# Rattus norvegicus Acad8 (Acyl-CoA dehydrogenase family, member 8)

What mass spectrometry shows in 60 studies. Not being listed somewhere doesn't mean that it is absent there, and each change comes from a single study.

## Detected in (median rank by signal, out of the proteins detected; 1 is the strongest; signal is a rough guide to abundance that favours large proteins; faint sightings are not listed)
kidney tubules	rank 470 of 5900 (1 study)
right ventricle	rank 520 of 5300 (1 study)
left ventricle	rank 550 of 5400 (1 study)
submandibular gland	rank 540 of 4700 (1 study)
left atrium	rank 640 of 5600 (1 study)
glomerulus	rank 690 of 6200 (1 study)
right atrium	rank 680 of 5700 (1 study)
atrial cardiomyocytes	rank 600 of 4400 (1 study)
spinal cord	rank 810 of 6700 (2 studies, 580 to 1000)
heart	rank 600 of 3200 (10 studies, middle half 580 to 620)
heart left ventricle	rank 630 of 3300 (4 studies, 480 to 770)
kidney	rank 870 of 6200 (4 studies, 540 to 950)
liver	rank 760 of 3600 (8 studies, middle half 490 to 890)
primary hepatocytes	rank 880 of 2200 (1 study)
skeletal muscle	rank 1100 of 3400 (1 study)
cardiomyocytes	rank 1400 of 5500 (1 study)
Sertoli cells	rank 1300 of 4400 (1 study)
plantaris muscle	rank 670 of 1100 (1 study)
hippocampus	rank 1700 of 5200 (6 studies, 840 to 2200)
nucleus accumbens	rank 1900 of 5900 (2 studies, 1400 to 2400)
prostate	rank 1600 of 3900 (1 study)
bone marrow mesenchymal stromal cells	rank 2200 of 7300 (1 study)
R28 cells	rank 1900 of 4200 (1 study)
trigeminal ganglion	rank 2000 of 4800 (1 study)
oligodendrocyte precursor cells	rank 1700 of 3400 (1 study)
medial prefrontal cortex	rank 2000 of 4500 (1 study)
brain	rank 2000 of 3900 (3 studies, 1500 to 2300)
lung	rank 2700 of 7600 (2 studies, 2200 to 3300)
NR8383 cells	rank 2500 of 6000 (1 study)
INS-1E cells	rank 3400 of 10000 (1 study)
medial amygdala	rank 2400 of 4500 (1 study)
cerebral cortex	rank 2300 of 3900 (1 study)
testis	rank 3000 of 5600 (1 study)
frontal cortex	rank 3200 of 5800 (2 studies, 3200 to 3300)
cortical neurons	rank 3200 of 4700 (1 study)
neurointermediate lobe of pituitary	rank 4400 of 7400 (2 studies, 3800 to 5000)

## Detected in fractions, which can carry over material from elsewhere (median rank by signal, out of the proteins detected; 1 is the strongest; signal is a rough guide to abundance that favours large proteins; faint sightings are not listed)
right ventricle, mitochondria	rank 660 of 2500 (1 study)
INS-1E cells, membranes	rank 1500 of 9300 (1 study)

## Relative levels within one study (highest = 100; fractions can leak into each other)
kidney 100, skeletal muscle 58, testis 16, lung 12
fractions of INS-1E cells: membranes 100, whole 35, nucleus 14

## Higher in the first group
3 days of differentiation vs undifferentiated myoblasts, in membrane-enriched fraction of rat L6 myoblast cell line differentiated into myotubes: 1.4x (n=3)
7-day myotubes vs undifferentiated myoblasts, in membrane-enriched fraction of rat L6 myoblast cell line differentiated into myotubes: 2x (n=3)

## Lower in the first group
Tbx18 transduction vs GFP transduction, in neonatal rat ventricular myocytes in culture: 1.3x (n=5)

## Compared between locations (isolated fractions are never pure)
brain vs liver, in Rattus norvegicus: 2.8x lower (n=3)
membrane fraction vs total lysate, in Rattus norvegicus INS-1E cells: 2.4x higher (n=3)
nucleus vs total lysate, in Rattus norvegicus INS-1E cells: 2.6x lower (n=3)
tubules vs glomeruli, after ex vivo perifusion, in Rattus norvegicus: 2.3x higher (n=3)
lung vs kidney, in Rattus norvegicus: 9x lower (n=4)
right atrium vs right ventricle, in heart tissue of rats: 1.7x lower (n=3)
leg muscle vs kidney, in Rattus norvegicus: 1.5x lower (n=4)
testis vs kidney, in Rattus norvegicus: 6x lower (n=4)
testis vs liver, in Rattus norvegicus: 3.3x lower (n=3)